## Sus scrofa MBLAC2 – Metallo-beta-lactamase domain containing 2 [A0A4X1TD59]

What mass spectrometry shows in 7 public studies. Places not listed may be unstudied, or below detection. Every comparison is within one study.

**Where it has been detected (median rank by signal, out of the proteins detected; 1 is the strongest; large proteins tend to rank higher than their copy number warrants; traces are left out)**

  pituitary gland; no. 900 of 6400 (1 study)
  caudate nucleus; no. 1200 of 5100 (1 study)
  anterior pituitary cells; no. 1400 of 6400 (1 study)
  cerebral cortex; no. 1800 of 4600 (1 study)
  pancreas; no. 3800 of 6500 (2 studies, 3500 to 4100)
  lung; no. 4000 of 6100 (1 study)
  pancreatic ductal organoids; no. 5600 of 8300 (1 study)